Break repair meiotic recombinase recruitment factor 1 (BRME1), Homo sapiens [Q0VDD7]

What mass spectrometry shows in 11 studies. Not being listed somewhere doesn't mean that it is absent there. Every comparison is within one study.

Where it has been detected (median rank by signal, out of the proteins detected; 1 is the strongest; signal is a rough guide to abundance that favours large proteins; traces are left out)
- testis: rank 3500 of 5700 (1 study)

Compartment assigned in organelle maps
- cytosol (UniProt gives chromosome): HEK293 cells

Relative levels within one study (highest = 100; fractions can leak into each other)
- LCC2 cells 100, HCC1569 cells 79, HCC70 cells 55, HCC1937 cells 43, down to HCC1954 cells 32
- HCC1143 cells 100, SUM149PT cells 77, BT-20 cells 66, MDA-MB-157 cells 65, down to CAL-51 cells 34
- DND-41 cells 100, RPMI-8402 cells 85, COG-LL-394h cells 81, PF-382 cells 79, down to COG-LL-356h cells 19

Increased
- human HEK293T cells; MG132 vs DMSO in complete medium: 2.4x (n=4)
- human HEK293T cells; MLN4924 vs DMSO in complete medium: 1.9x (n=4)
- human HEK293T cells; MG132 vs DMSO in cysteine-free medium: 2.4x (n=4)
- human HEK293T cells; MLN4924 vs DMSO in cysteine-free medium: 2.1x (n=4)

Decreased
- human A431 epidermoid carcinoma cells; gefitinib (48 h) vs untreated, both with control siRNA: 1.9x (n=3)
- human PANC-1 pancreatic cancer cells; RMC-7977 (168 h) vs DMSO: 3.1x (n=3)
- human SK-MEL-2 melanoma cells; CDS2 knockout vs control sgRNA: 2.1x (n=4)

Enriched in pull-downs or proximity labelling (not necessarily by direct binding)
- anti-FLAG pull-downs from human HEK293T cells; NUDT5 Y74F-3xFlag pull-down vs untagged control pull-down: 2.6x (n=3, technical repeats)

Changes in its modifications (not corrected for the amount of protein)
- S370 phosphorylation (Q0VDD7): human NCI-H358 lung cancer cells; MRTX1257 (24 h) vs DMSO: 1.3x lower (n=4)
- S370 phosphorylation (Q0VDD7): human RPE1 epithelial cells; DYRK1B-SFB overexpression (doxycycline, 36 h) vs DYRK1B control line: 3.1x lower (n=2)
- S77 phosphorylation (Q0VDD7): human NCI-H358 lung cancer cells; MRTX1257 (24 h) vs DMSO: 1.6x lower (n=4)